# H3-2 Histone HIST2H3PS2, Homo sapiens

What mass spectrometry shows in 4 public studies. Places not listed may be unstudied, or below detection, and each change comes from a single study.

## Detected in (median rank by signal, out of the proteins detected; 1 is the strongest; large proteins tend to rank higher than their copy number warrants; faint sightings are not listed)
  iPSC-derived astrocytes (Homo sapiens with JC polyomavirus): rank 470 of 7600 (1 study)

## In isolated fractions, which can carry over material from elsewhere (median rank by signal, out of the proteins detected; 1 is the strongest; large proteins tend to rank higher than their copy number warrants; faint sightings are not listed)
  T cells, extracellular vesicles: rank 5 of 560 (1 study)
  PLB-985 cells, extracellular vesicles: rank 65 of 1500 (1 study)
  PLB-985 cells, extracellular vesicles (Homo sapiens with Aspergillus fumigatus): rank 79 of 1500 (1 study)

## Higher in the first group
  day 3 of neuronal differentiation vs undifferentiated iPSCs — human KOLF2.1J iPSCs differentiated into neurons in culture — 3.9-fold (n=5)
  day 10 of neuronal differentiation vs undifferentiated iPSCs — human KOLF2.1J iPSCs differentiated into neurons in culture — 2.3-fold (n=5)
  day 14 of neuronal differentiation vs undifferentiated iPSCs — human KOLF2.1J iPSCs differentiated into neurons in culture — 1.6-fold (n=5)